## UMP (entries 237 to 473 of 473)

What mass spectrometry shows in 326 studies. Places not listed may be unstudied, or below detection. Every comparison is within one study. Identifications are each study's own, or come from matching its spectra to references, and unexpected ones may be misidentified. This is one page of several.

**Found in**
- fetal heart (Mus musculus) | 1 study
- fetal liver (Mus musculus) | 1 study
- HY19636 cells (Mus musculus) | 1 study
- MEL cells (Mus musculus) | 1 study
- small intestine (Mus musculus) | 1 study
- embryonic liver (Mus musculus) | 1 study
- embryonic cerebrospinal fluid (Mus musculus) | 1 study
- colon mucosa (Mus musculus) | 1 study
- extraocular muscle (Mus musculus) | 1 study
- CAR-T cells (Mus musculus) | 1 study
- bladder (Mus musculus) | 1 study
- pancreas (Mus musculus) | 1 study
- thymus (Mus musculus) | 1 study
- tongue (Mus musculus) | 1 study
- stomach contents (Mus musculus) | 1 study
- proximal small intestine contents (Mus musculus) | 1 study
- mid small intestine contents (Mus musculus) | 1 study
- distal small intestine contents (Mus musculus) | 1 study
- colon contents (Mus musculus) | 1 study
- white adipose tissue (Mus musculus) | 1 study
- bone marrow-derived macrophages (Mus musculus with Escherichia coli) | 1 study
- extensor digitorum longus muscle (Mus musculus) | 1 study
- soleus muscle (Mus musculus) | 1 study
- lung tumor-derived cell lines (Mus musculus) | 1 study
- MPNST cell lines (Mus musculus) | 1 study
- 3T3-L1 cells (Mus musculus) | 1 study
- natural killer cells (Mus musculus) | 1 study
- astrocytes (Mus musculus) | 1 study
- small cell lung cancer cells (Mus musculus) | 1 study
- T cells (Mus musculus) | 1 study
- edible part (Musa acuminata) | 1 study
- edible part (Ocimum basilicum) | 1 study
- infected red blood cells (Plasmodium falciparum) | 1 study
- cultured cells (Porphyromonas gingivalis) | 1 study
- fruit (Prunus armeniaca) | 1 study
- edible part (Prunus persica) | 1 study
- amniotic fluid (Rattus norvegicus) | 1 study
- retina (Rattus norvegicus) | 1 study
- renal medulla (Rattus norvegicus) | 1 study
- esophageal epithelium (Rattus norvegicus) | 1 study
- gastrocnemius muscle (Rattus norvegicus) | 1 study
- heart (Rattus norvegicus) | 1 study
- white adipose tissue (Rattus norvegicus) | 1 study
- kidney (Rattus norvegicus) | 1 study
- lung (Rattus norvegicus) | 1 study
- brown adipose tissue (Rattus norvegicus) | 1 study
- right atrium (Rattus norvegicus) | 1 study
- bone mesenchymal stem cells (Rattus norvegicus) | 1 study
- INS-1 832/13 cells (Rattus norvegicus) | 1 study
- cultured cells (Salmonella enterica) | 1 study
- adult female worms (Schistosoma mansoni) | 1 study
- cultured cells (Sinorhizobium meliloti) | 1 study
- edible part (Solanum lycopersicum) | 1 study
- blood plasma (Sorex araneus) | 1 study
- edible part (Spinacia oleracea) | 1 study
- liver (Sus scrofa) | 1 study
- cultured cells (Synechococcus sp. PCC 7002) | 1 study
- blood plasma (Tamiasciurus hudsonicus) | 1 study
- tachyzoites (Toxoplasma gondii) | 1 study
- cultured cells (Trypanosoma brucei brucei) | 1 study
- tadpole (Xenopus tropicalis) | 1 study
- tail (Xenopus tropicalis) | 1 study
- whole tadpole (Xenopus tropicalis) | 1 study
- endosperm (Zea mays) | 1 study
- kernel (Zea mays) | 1 study
- edible part (Zea mays) | 1 study
- gut (microbial community with Mus musculus) | 1 study
- small intestine contents (microbial community with Mus musculus) | 1 study
- cecal contents (microbial community with Mus musculus) | 1 study
- cecal microbiota (microbial community) | 1 study
- lake water column (microbial community) | 1 study

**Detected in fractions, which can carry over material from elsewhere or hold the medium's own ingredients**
- cultured cells, culture medium (Escherichia coli) | 2 studies
- cultured cells, culture medium (Acutalibacter muris) | 1 study
- cultured cells, culture medium (Akkermansia muciniphila) | 1 study
- egg, polar extract (Apis mellifera) | 1 study
- cultured cells, culture medium (Bacteroides caecimuris) | 1 study
- cultured cells, culture medium (Bifidobacterium animalis) | 1 study
- cultured cells, culture medium (Blautia coccoides) | 1 study
- cultured cells, culture medium (Clostridium innocuum) | 1 study
- cultured cells, culture medium (Eggerthella lenta) | 1 study
- cultured cells, culture medium (Enterocloster clostridioformis) | 1 study
- cultured cells, culture medium (Enterococcus faecalis) | 1 study
- cultured cells, ethyl acetate extract of culture broth (Escherichia coli) | 1 study
- cultured cells, culture medium (Flavonifractor plautii) | 1 study
- culture medium (Homo sapiens) | 1 study
- erythrocyte culture medium, culture medium (Homo sapiens with Babesia divergens) | 1 study
- lymphoblastoid cell lines, culture medium (Homo sapiens) | 1 study
- cultured cells, culture medium (Limosilactobacillus reuteri) | 1 study
- cultured cells, culture medium (Muribaculum intestinale) | 1 study
- heart interstitial fluid, interstitial fluid (Mus musculus) | 1 study
- kidney interstitial fluid, interstitial fluid (Mus musculus) | 1 study
- liver interstitial fluid, interstitial fluid (Mus musculus) | 1 study
- lung interstitial fluid, interstitial fluid (Mus musculus) | 1 study
- mesenchymal stem cells, cytosol (Mus musculus) | 1 study
- mesenchymal stem cells, mitochondria (Mus musculus) | 1 study
- cultured cells, culture medium (Turicimonas muris) | 1 study
- cultured cells, culture medium (Veillonella parvula) | 1 study

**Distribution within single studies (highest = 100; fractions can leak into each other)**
- Mus musculus: cerebellum 100, hippocampus 80, medulla 62, basal ganglia 53, down to pons 19
- Mus musculus: cerebellum 100, hippocampus 80, medulla 58, basal ganglia 48, down to pons 19
- Mus musculus: liver 100, kidney 56, lung 49, heart 18
- Mus musculus: liver interstitial fluid interstitial fluid 100, kidney interstitial fluid interstitial fluid 13, lung interstitial fluid interstitial fluid 12, heart interstitial fluid interstitial fluid 11

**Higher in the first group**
- antimycin and myxothiazol (24 h) vs ethanol vehicle, in ScURA-expressing cells, in human 143B osteosarcoma cells: 3.3x (n=3)
- MDI differentiation day 2 vs undifferentiated, in mouse 3T3-L1 cells: 3.3x (n=3)
- MDI differentiation day 4 vs undifferentiated, in mouse 3T3-L1 cells: 1.5x (n=3)
- day 7 of differentiation vs day 0, control siRNA, in mouse 3T3-L1 cells: 2.6x (n=3)
- 786-M1A ccRCC cells vs HK2 renal epithelial cells, in human 786-M1A clear cell renal carcinoma metastatic cells cultured in Plasmax with 2.5% FBS vs human HK2 renal proximal tubule epithelial cells cultured in Plasmax with 2.5% FBS: 1.9x (n=12)
- 786-M2A ccRCC cells vs HK2 renal epithelial cells, in human 786-M2A clear cell renal carcinoma metastatic cells cultured in Plasmax with 2.5% FBS vs human HK2 renal proximal tubule epithelial cells cultured in Plasmax with 2.5% FBS: 1.7x (n=12)
- 786-O ccRCC cells vs HK2 renal epithelial cells, in human 786-O clear cell renal carcinoma cells cultured in Plasmax with 2.5% FBS vs human HK2 renal proximal tubule epithelial cells cultured in Plasmax with 2.5% FBS: 2x (n=12)
- ozone vs air exposure, both on normal drinking water, in serum of adult male C57BL/6J mice: 3.3x (n=8)
- ozone vs air exposure, both on antibiotic-treated water, in serum of adult male C57BL/6J mice: 2x (n=7)
- IL-4 (20 ng/ml, 16 h) vs untreated, in wild-type, in bone marrow-derived macrophages from C57BL/6J mice: 1.5x (n=4)
- Th17 conditions vs no added cytokines, wild type, in in vitro differentiated CD4+ T cells from wild-type C57BL/6 mice: 1.6x (n=3)
- 14SM colonization vs germ-free, both on fiber-free diet, in cecal contents of BALB/c mice colonized with a 14-member synthetic human gut microbiota vs cecal contents of germ-free BALB/c mice: 5.8x (n=4)
- 14SM colonization vs germ-free, both on fiber-rich diet, in cecal contents of BALB/c mice colonized with a 14-member synthetic human gut microbiota vs cecal contents of germ-free BALB/c mice: 3.2x (n=4)
- 16 weeks vs 3 weeks old, in cerebellum of male and female C57BL/6NCrl mice: 1.5x (n=16)
- embryonic (E14.5) CSF vs adult female CSF, both fresh, in fresh cerebrospinal fluid of CD-1 mice vs fresh cerebrospinal fluid of adult CD-1 mice: 13x (n=4)
- embryonic (E14.5) CSF vs adult male CSF, both fresh, in fresh cerebrospinal fluid of CD-1 mice vs fresh cerebrospinal fluid of adult CD-1 mice: 5.4x (n=4)
- embryonic (E14.5) CSF vs adult male CSF, both frozen, in frozen cerebrospinal fluid of CD-1 mice vs frozen cerebrospinal fluid of adult CD-1 mice: 6.7x (n=4)
- MIPS15 (1 µM, 5 h) vs DMSO, in cultured bloodstream-form Trypanosoma brucei brucei strain 427 cells: 9.2x (n=4)
- 6 h after SAM withdrawal vs 0 h, in SAM1 SAM2 double-knockout Saccharomyces cerevisiae cells (CEN.PK): 1.8x (n=3)
- 15 h after SAM withdrawal vs 0 h, in SAM1 SAM2 double-knockout Saccharomyces cerevisiae cells (CEN.PK): 2.4x (n=3)
- 20 mM phosphate vs low phosphate, both iron-replete, 6 h, in Cryptococcus neoformans H99 cells grown in liquid culture: 3.5x (n=4)
- 20 mM phosphate vs low phosphate, both low-iron, 6 h, in Cryptococcus neoformans H99 cells grown in liquid culture: 4.6x (n=4)
- PP2Cm conditional knockout vs control, in L4-L5 dorsal root ganglia of adult mice injected with AAV9-Pirt: 2.2x (n=6)
- Babesia divergens infection vs uninfected, in culture supernatant of human A+ erythrocyte cultures: 17x (n=5)
- acute 5% CCl4 (single dose) vs olive oil control, in feces of mice: 4x (n=6)
- high-cellulose purified diet with 1.9% inulin vs low-fiber purified diet, both with anti-PD-1, in feces of female C57BL/6J mice bearing subcutaneous tumors: 1.9x (n=6)
- high-cellulose purified diet with 8% inulin vs low-fiber purified diet, both with anti-PD-1, in feces of female C57BL/6J mice bearing subcutaneous tumors: 6.6x (n=6)
- 7 days hindlimb immobilization vs control, in gastrocnemius muscle of 11-week-old male C57BL/6J mice: 1.9x (n=4)
- FoxO1 transgenic vs wild type, in gastrocnemius muscle of 11-week-old male C57BL/6J mice: 2.7x (n=4)
- 10 Gy irradiation vs no irradiation, both iron-infused, in heart of adult mice: 3.3x (n=5)
- 11 Gy irradiation vs no irradiation, both iron-infused, in heart of adult mice: 3.2x (n=5)
- LPS (1 mg/kg, 18 h) vs sham control, in hearts of aged (24-month-old) male C57BL/6J mice: 2.1x (n=5)
- DON vs untreated, in HY19636 mouse pancreatic ductal adenocarcinoma cells: 4.1x (n=3)
- DRP-104 vs untreated, in HY19636 mouse pancreatic ductal adenocarcinoma cells: 3.7x (n=3)
- MMV019721 (10x IC50, 2.5 h) vs untreated, in magnetically enriched Plasmodium falciparum 3D7-infected human red blood cells in culture: 1.7x (n=6)
- MMV084978 (10x IC50, 2.5 h) vs untreated, in magnetically enriched Plasmodium falciparum 3D7-infected human red blood cells in culture: 2x (n=6)
- FDX2 loss (doxycycline withdrawal for 5 days) vs FDX2 expressed (with doxycycline), in human JHOC5 ovarian cancer cells with doxycycline-inducible FDX2 knockout: 2.1x (n=4)
- GF109203X (5 µM, 6 days) vs vehicle, both in 100 nM folic acid, in human K562 cells: 1.7x (n=4)
- nephron progenitor Tsc1 knockout vs wild type, both vehicle, in kidneys of newborn (P0) mice: 1.8x (n=7)
- Hira guide RNA sg1Hira vs Cas9 only, in Fh1 knockout cells, in Fh1 floxed mouse kidney epithelial cells expressing Cas9: 1.7x (n=3)
- low-nutrient diet vs standard diet, in control larvae, in whole wandering third-instar larvae of Drosophila melanogaster carrying daGAL4 driver only: 4x (n=5)
- high-fat diet with 1.5% BHA vs high-fat diet alone, in liver of adult male and female C57BL/6J mice: 1.9x (n=14)
- Exoc5 knockdown vs control, in canine MDCK kidney cells: 1.6x (n=6)
- hypoxia vs normoxia, in bone marrow mesenchymal stem cells from mouse, commercially obtained, cultured: 3.2x (n=4)
- hypoxia vs normoxia, in mitochondrial fraction of mouse bone marrow mesenchymal stem cells, cultured: 3.2x (n=4)
- MITOx30 (25 µM, 12 h) vs vehicle, in human NCI/ADR-RES cancer cells: 7.4x (n=4)
- 4 °C with agitation vs 22 °C with agitation, day 14 of storage, in donated human platelet concentrates in plasma: 1.8x (n=8)
- 4 °C without agitation vs 22 °C with agitation, day 14 of storage, in donated human platelet concentrates in plasma: 1.8x (n=8)
- BCS vs vehicle, in human REH leukemia cells: 4.3x (n=3)
- 25 min ischemia with 30 min reperfusion vs non-ischemic control, in right atrial tissue of ex vivo Langendorff-perfused rat hearts: 3.6x (n=3)
- monocrotaline with vehicle vs control, in right ventricular free wall of adult male rats: 1.9x (n=10)
- SLC31A1 knockout vs intergenic control sgRNA, in human SEM leukemia cells: 2.7x (n=6)
- 50 uM BCS for 14 days vs vehicle, in RFP-expressing cells, in human SEM leukemia cells expressing RFP: 2.1x (n=3)
- BCS vs vehicle, in human SEM leukemia cells: 2.7x (n=3)
- pyruvate and uridine supplementation vs none, both with 50 uM BCS, in human SEM leukemia cells: 2.4x (n=3)
- pyruvate and uridine vs vehicle, in human SEM leukemia cells: 2.5x (n=3)
- BCS vs vehicle, in human SEM leukemia cells: 4.7x (n=3)
- BCS with inosine and uridine vs BCS alone, in human SEM leukemia cells: 3x (n=3)
- inosine and uridine vs vehicle, in human SEM leukemia cells: 5x (n=3)
- BCS copper chelation (6-8 days) vs vehicle, in human SEM B-cell acute lymphoblastic leukemia cells: 1.7x (n=3)
- PLX4720 (8 µM, 24 h) vs DMSO, in human SKMEL5 subclone SC10 melanoma cells (BRAF-mutated, PLX4720-insensitive): 3.3x (n=5)
- 7 Gy irradiation vs not irradiated, both saline-infused, in spleen of mice: 1.7x (n=4)
- 8 Gy irradiation vs not irradiated, both saline-infused, in spleen of mice: 1.8x (n=4)
- 9 Gy irradiation vs not irradiated, both saline-infused, in spleen of mice: 1.5x (n=4)
- 10 Gy irradiation vs not irradiated, both saline-infused, in spleen of mice: 1.7x (n=4); this study has 3 more such comparisons
- etoposide (3 h, no release) vs untreated, in human U2OS osteosarcoma cells: 5x (n=3)
- PRDX1 knockout vs wild type, both untreated, in human U2OS PRDX1 knockout cells vs human U2OS osteosarcoma cells: 3.6x (n=3)
- etoposide (3 h, no release) vs untreated in PRDX1 knockout, in human U2OS PRDX1 knockout cells: 2.3x (n=3)
- AP20187 24 h vs vehicle, wild-type ATF4, in human U2OS osteosarcoma cells with AP20187-dimerizable PERK: 1.6x (n=3)
- last week before death vs more than 12 weeks before death, in urine of patients with lung cancer: 1.9x (n=26)

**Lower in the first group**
- antimycin and myxothiazol (24 h) vs ethanol vehicle, in wild-type cells, in human 143B osteosarcoma cells: 12x (n=3)
- 4T1-SkM subline vs parental 4T1, in mouse 4T1 breast cancer cells: 5.1x (n=3)
- ranolazine vs no ranolazine in vemurafenib-resistant cells, in human A375 melanoma cells: 4.4x (n=4)
- after exhaustive exercise vs at rest, in dried blood spots of healthy adult women: 1.7x (n=55)
- after exhaustive exercise vs at rest, in dried blood spots of healthy adult men: 1.8x (n=66)
- diabetic vs healthy, both fasted, in serum of pet dogs: 3.9x (n=9)
- cecal ligation and puncture vs sham surgery, both gavaged with 12C-serine, in serum of adult mice after cecal ligation and puncture vs serum of adult mice after sham surgery: 96x (n=4)
- PTEN, TP53, CDKN2A and CDKN2B knockout vs wild type, both 4 months old, in human iPSC-derived brain organoids: 1.7x (n=5)
- amoxicillin vs vehicle, in luminal contents of the cecum of C57BL/6 mice: 5.2x (n=6)
- ampicillin vs vehicle, both with mock gavage, in cecum tissue of 8-week-old female C57BL/6J mice: 2.3x (n=5)
- 11 Gy irradiation vs not irradiated, both after saline infusion, in colon of mice: 2.3x (n=4)
- atovaquone vs DMSO, in trophozoite-stage Plasmodium falciparum 3D7 parasites in cultured human red blood cells: 2.9x (n=4)
- RBP42 knockdown (2 days) vs wild type, in bloodstream-form Trypanosoma brucei brucei RBP42Ty1 conditional knockdown cells: 2x (n=4)
- histone H3 H113N mutant vs wild type, in Saccharomyces cerevisiae cells grown in synthetic complete medium: 2.6x (n=5)
- GSH1 deletion vs wild type, in Saccharomyces cerevisiae cells grown in synthetic complete medium: 2.8x (n=5)
- Limosilactobacillus reuteri culture vs uninoculated medium, in culture supernatant of Lactobacillus reuteri grown anaerobically in modified BHI broth vs uninoculated modified BHI broth processed like culture supernatants: 12x (n=4)
- Muribaculum intestinale culture vs uninoculated medium, in culture supernatant of Muribaculum intestinale grown anaerobically in modified BHI broth vs uninoculated modified BHI broth processed like culture supernatants: 11x (n=4)
- Enterocloster clostridioformis culture vs uninoculated medium, in culture supernatant of Enterocloster clostridioformis grown anaerobically in modified BHI broth vs uninoculated modified BHI broth processed like culture supernatants: 14x (n=4)
- 2 h methionine removal vs 0 h (methionine-supplemented), in met6 knockout Saccharomyces cerevisiae CEN.PK cells: 1.7x (n=3)
- amoxicillin vs vehicle, in luminal contents of the distal small intestine of C57BL/6 mice: 3.7x (n=6)
- 11 Gy irradiation vs not irradiated, both after saline infusion, in stool of mice: 26x (n=4)
- 10 Gy irradiation vs not irradiated, both after iron dextran infusion, in stool of mice: 18x (n=5)
- ketogenic diet vs standard diet, in feces of AOM/DSS-treated C57BL/6 mice with a humanized gut microbiome: 6.7x (n=8)
- day 7 vs day 3 post-infection, in galea homogenate supernatant from C57BL/6J mice with S. aureus craniotomy infection: 1.5x (n=5)
- day 14 vs day 3 post-infection, in galea homogenate supernatant from C57BL/6J mice with S. aureus craniotomy infection: 2.2x (n=5)
- paclitaxel (24 h) vs untreated, in human HCT-116 colorectal cancer cells: 13x (n=4)
- CHCHD10 S55L mutant vs wild type at 225 days, in heart tissue of mice: 1.8x (n=5)
- males vs females, both before pairing, in haemolymph of captive adult Cherax tenuimanus crayfish: 9.8x (n=5)
- BAY 2402234 vs DMSO, in empty-vector cells, in human HOG oligodendroglioma cells expressing empty vector: 3.3x (n=8)
- BAY 2402234 vs DMSO, in IDH1 R132H cells, in human HOG oligodendroglioma cells expressing IDH1 R132H: 3x (n=8)
- CK-2-68 (10x IC50, 2.5 h) vs untreated, in MACS-purified trophozoite-stage Plasmodium falciparum-infected red blood cells from culture: 2.4x (n=3)
- RYL-552 (10x IC50, 2.5 h) vs untreated, in MACS-purified trophozoite-stage Plasmodium falciparum-infected red blood cells from culture: 1.9x (n=3)
- atovaquone vs DMSO, in magnet-purified trophozoite-stage Plasmodium falciparum 3D7-infected human red blood cells: 2.4x (n=4)
- atovaquone (10x IC50, 2.5 h) vs no drug, in magnetically purified Plasmodium falciparum 3D7-infected red blood cells: 1.9x (n=3)
- atovaquone (10 nM, 2.5 h) vs DMSO, in magnet-purified Plasmodium falciparum 3D7-infected human red blood cells: 2.8x (n=3, technical repeats)
- Dars2 knockout vs control, both Dars2 fl/fl mice given tamoxifen, in intestinal epithelial cells from the proximal small intestine of adult Dars2 fl/fl mice: 1.9x (n=8)
- inosine vs vehicle, in 2,000 nM folic acid, in human K562 cells: 1.8x (n=3)
- inosine vs vehicle, in 100 nM folic acid, in human K562 cells: 1.6x (n=3)
- 100 nM folic acid for 4 days vs 2,000 nM folic acid, in human K562 cells: 2.4x (n=4)
- prenatal rapamycin vs vehicle in Tsc1 knockout, in kidneys of newborn (P0) mice: 1.9x (n=5)
- old vs young mice, both injected with PBS, in kidney of male C57BL/6J mice: 2.8x (n=4)
- chronic 5% CCl4 vs olive oil control, in liver of mice: 2.1x (n=6)
- chronic 10% CCl4 vs olive oil control, in liver of mice: 2.3x (n=6)
- acute 5% CCl4 vs olive oil control, in liver of mice: 7.5x (n=6)
- GalNAc-siChREBP vs GalNAc-siCtrl, in liver of male obese-prone CD Sprague Dawley rats fed a high-fat/high-sucrose diet: 1.7x (n=4)
- AICAR (500 nM) vs vehicle, both in 2000 nM folic acid, in mouse erythroleukemia (MEL) cells: 2.2x (n=3)
- GF109203X vs vehicle, both at 2000 nM folic acid, in mouse erythroleukemia (MEL) cells: 2.8x (n=4)
- BCS vs vehicle, in human NALM6 leukemia cells: 3.4x (n=3)
- BCS copper chelation (6-8 days) vs vehicle, in human NALM6 B-cell acute lymphoblastic leukemia cells: 1.8x (n=3)
- Pgc1-alpha overexpression vs Tug1 knockdown alone, in differentiated mouse podocyte cell line cells: 1.7x (n=3)
- compound C6 deubiquitinase inhibitor vs DMSO vehicle, in mouse RAW macrophage cells: 1.7x (n=5)
- BCS plus copper chloride vs BCS alone, in human REH leukemia cells: 3.8x (n=3)
- AOX overexpression vs RFP, both treated with 50 uM BCS, in human SEM leukemia cells overexpressing AOX vs human SEM leukemia cells expressing RFP: 3.5x (n=3)
- pasture-finished vs grain-finished, in cooked pectoralis profundus muscle of Black Angus cattle: 1.9x (n=17)
- maturity period vs expansion period, in son bulbs of field-grown Corydalis yanhusuo: 1.8x (n=3)

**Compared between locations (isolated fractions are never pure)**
- portal vein plasma vs cardiac plasma, both on chow diet, in Mus musculus blood plasma: 3x lower (n=8)
- cerebellum vs cerebral cortex, in brain regions of 92-week-old wild-type C57BL/6N mice: 2x higher (n=16)
- galea vs brain, day 3 post-infection, in Mus musculus tissue homogenate supernatant: 7.2x higher (n=5)
- kidney vs liver, in Mus musculus: 2.6x lower (n=3)
- kidney vs liver, in Mus musculus: 2.8x lower (n=3)
- kidney vs heart, in Mus musculus: 2.1x higher (n=8)
- liver vs kidney, in Mus musculus: 2.7x higher (n=3)
- liver vs heart, in Mus musculus: 4.5x higher (n=8)
- liver vs heart interstitial fluid, in Mus musculus interstitial fluid: 5.9x higher (n=8)
- lung vs heart, in Mus musculus: 2.4x higher (n=7)
- tumor interstitial fluid vs plasma, in Mus musculus: 23x higher (n=14)